== Tmem132d (Transmembrane protein 132D) in Mus musculus ==

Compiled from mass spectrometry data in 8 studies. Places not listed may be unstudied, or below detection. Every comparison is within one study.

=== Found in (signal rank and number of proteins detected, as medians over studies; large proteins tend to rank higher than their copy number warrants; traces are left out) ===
  cerebrospinal fluid	no. 940 of 2100 (2 studies, 930 to 950)
  striatum	no. 4600 of 8800 (1 study)
  brain	no. 4900 of 9400 (3 studies, 750 to 5000)
  cerebral cortex	no. 5100 of 8600 (1 study)

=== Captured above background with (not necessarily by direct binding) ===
  PSD95 intrabody-TurboID vs control TurboID, AppNL-G-F mice, 6 months [biotinylated proteins captured from hippocampal CA1 pyramidal neurons of mice]: quantified only in APP 6m PSD95 (n=4)